Arabidopsis thaliana At4g39970 – Haloacid dehalogenase-like hydrolase domain-containing protein At4g39970 [Q680K2]

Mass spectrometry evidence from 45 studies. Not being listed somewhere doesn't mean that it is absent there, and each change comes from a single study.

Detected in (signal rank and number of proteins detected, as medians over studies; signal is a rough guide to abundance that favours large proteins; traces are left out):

- rosette — #770 of 3100 (4 studies, 440 to 2300)
- leaf — #740 of 2600 (14 studies, middle half 510 to 860)
- seedling — #1200 of 4700 (15 studies, middle half 810 to 1300)
- whole plant — #1300 of 4600 (5 studies, 1000 to 2000)
- shoot — #1300 of 4100 (4 studies, 910 to 2100)
- seedling (Arabidopsis thaliana with Actinacidiphila cocklensis) — #1100 of 2400 (1 study)
- seedling (Arabidopsis thaliana with Actinacidiphila bryophytorum) — #1100 of 2400 (1 study)
- leaf epidermis (Arabidopsis thaliana with Fusarium graminearum) — #1600 of 3600 (1 study)
- leaf epidermis — #1600 of 3700 (1 study)

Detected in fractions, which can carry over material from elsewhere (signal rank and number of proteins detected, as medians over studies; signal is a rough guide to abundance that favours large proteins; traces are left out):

- leaf apoplast, apoplastic fluid — #260 of 1400 (2 studies)
- leaf apoplast, apoplastic fluid (Arabidopsis thaliana with Albugo laibachii) — #370 of 2000 (1 study)

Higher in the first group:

- 24 h white light vs 0 h (etiolated), in whole seedlings of Arabidopsis thaliana Col-0 grown 3 days in the dark: 4-fold (n=3)
- 48 h white light vs 0 h (etiolated), in whole seedlings of Arabidopsis thaliana Col-0 grown 3 days in the dark: 6.6-fold (n=3)
- 72 h white light vs 0 h (etiolated), in whole seedlings of Arabidopsis thaliana Col-0 grown 3 days in the dark: 8.2-fold (n=3)
- 96 h white light vs 0 h (etiolated), in whole seedlings of Arabidopsis thaliana Col-0 grown 3 days in the dark: 9.1-fold (n=3)

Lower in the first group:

- ciaf1-1 mutant vs wild type Col-0, in leaves of mature rosette of Arabidopsis thaliana: 1.3-fold (n=2)
- pNHP1 line vs wild type, in leaves of 28-day-old Arabidopsis thaliana plants: 1.8-fold (n=3)
- pNHP2 line vs wild type, in leaves of 28-day-old Arabidopsis thaliana plants: 1.8-fold (n=3)
- Albugo candida Nc2 infection (10 days) vs uninfected, in apoplastic fluid from leaves of Arabidopsis thaliana: 2.6-fold (n=3)
- clpc1 mutant vs wild type, in seedlings of Arabidopsis thaliana Col-0: 1.8-fold (n=3)
- gun1-101 clpc1 double mutant (20 days) vs wild type (11 days), in seedlings of Arabidopsis thaliana Col-0: 4-fold (n=3)
- 150 mM NaCl for 2 days vs untreated, in Col-0, in seedlings of Arabidopsis thaliana Col-0: 1.7-fold (n=3)
- lincomycin vs untreated, in Col-0, in 6-day-old Arabidopsis thaliana Col-0 seedlings: quantified only in Col-0 control (n=3)
- lincomycin vs untreated, in gun1-102 mutant, in 6-day-old Arabidopsis thaliana gun1-102 mutant seedlings: quantified only in gun1 control (n=3)
- var1-1 mutant vs wild type, under cold stress at 12 °C, in whole Arabidopsis thaliana plants: 4.7-fold (n=3)
- proUBQ10::sfGFP-MfnG (OMY-producing) vs wild type, in shoots of 14-day-old Arabidopsis thaliana seedlings grown on MS Gelzan plates: 1.8-fold (n=3)
- nitrogen starvation vs control with nitrogen, in Arabidopsis thaliana Col-0 plants: 2.1-fold (n=4)
- nitrogen starvation vs control with nitrogen, in atg5 knockout, in Arabidopsis thaliana plants: 5-fold (n=4)
- nitrogen starvation vs control with nitrogen, in atg7 knockout, in Arabidopsis thaliana plants: 4.9-fold (n=4)
- nitrogen starvation vs control with nitrogen, in atg8 nine-gene mutant, in Arabidopsis thaliana plants: 3.6-fold (n=4)